Title: Canis lupus CCT7 T-complex protein 1 subunit eta

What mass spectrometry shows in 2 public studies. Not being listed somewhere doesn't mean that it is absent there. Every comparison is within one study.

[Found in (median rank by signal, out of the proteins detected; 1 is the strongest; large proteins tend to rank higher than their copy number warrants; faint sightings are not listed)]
  SI-6 cells (Canis lupus familiaris with Influenza A virus) | #64 of 1300 (1 study)
  MDCK cells (Canis lupus familiaris with Influenza A virus) | #64 of 1300 (1 study)

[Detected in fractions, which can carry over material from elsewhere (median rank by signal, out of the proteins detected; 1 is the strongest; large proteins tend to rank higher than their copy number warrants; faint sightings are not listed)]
  duodenum, mucus | #550 of 3300 (1 study)
  jejunum, mucus | #600 of 3500 (1 study)
  ileum, mucus | #630 of 3100 (1 study)
  distal colon, mucus | #730 of 3600 (1 study)
  proximal colon, mucus | #700 of 3200 (1 study)
  cecum, mucus | #780 of 2700 (1 study)